== 5-Methyltetrahydrofolic acid ==

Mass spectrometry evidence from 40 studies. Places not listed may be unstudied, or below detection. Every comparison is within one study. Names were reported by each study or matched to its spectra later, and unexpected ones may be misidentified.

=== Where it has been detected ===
* liver (Mus musculus)	6 studies
* blood serum (Mus musculus)	3 studies
* urine (Homo sapiens)	2 studies
* cerebrospinal fluid (Homo sapiens)	2 studies
* cultured cells (Saccharomyces cerevisiae)	2 studies
* rumen liquid (Capreolus pygargus)	1 study
* rumen liquid (Cervus nippon)	1 study
* fruit (Fragaria x ananassa)	1 study
* induced neurons (Homo sapiens)	1 study
* liver (Homo sapiens)	1 study
* HaCaT cells (Homo sapiens)	1 study
* blood plasma (Homo sapiens)	1 study
* MIA PaCa-2 cells (Homo sapiens)	1 study
* A-498 cells (Homo sapiens)	1 study
* UMRC-2 cells (Homo sapiens)	1 study
* UMRC-6 cells (Homo sapiens)	1 study
* kidney (Mus musculus)	1 study
* maternal and fetal samples (Mus musculus)	1 study
* pancreas (Mus musculus)	1 study
* placenta (Mus musculus)	1 study
* lung (Mus musculus)	1 study
* blood plasma (Mus musculus)	1 study
* hematopoietic stem and progenitor cells (Mus musculus)	1 study
* cerebral cortex (Mus musculus)	1 study
* embryonic fibroblasts (Mus musculus)	1 study
* cultured kidney cells (Mus musculus)	1 study
* heart (Mus musculus)	1 study
* cerebrospinal fluid (Mus musculus)	1 study
* colon mucosa (Mus musculus)	1 study
* rumen liquid (Ovis aries)	1 study
* amniotic fluid (Rattus norvegicus)	1 study
* blood plasma (Rattus norvegicus)	1 study
* liver (Rattus norvegicus)	1 study
* hippocampus (Rattus norvegicus)	1 study
* cerebrospinal fluid (Rattus norvegicus)	1 study

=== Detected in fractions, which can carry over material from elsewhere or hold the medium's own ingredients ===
* culture medium (Mus musculus)	1 study

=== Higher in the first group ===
* fiber-rich vs fiber-free diet, both colonized with 14SM, in cecal contents of BALB/c mice colonized with a 14-member synthetic human gut microbiota: quantified only in 14SM fiber-rich (n=4)
* 14SM colonization vs germ-free, both on fiber-rich diet, in cecal contents of BALB/c mice colonized with a 14-member synthetic human gut microbiota vs cecal contents of germ-free BALB/c mice: quantified only in 14SM fiber-rich (n=4)

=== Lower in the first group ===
* 6 h after SAM withdrawal vs 0 h, in SAM1 SAM2 double-knockout Saccharomyces cerevisiae cells (CEN.PK): 2.1× (n=3)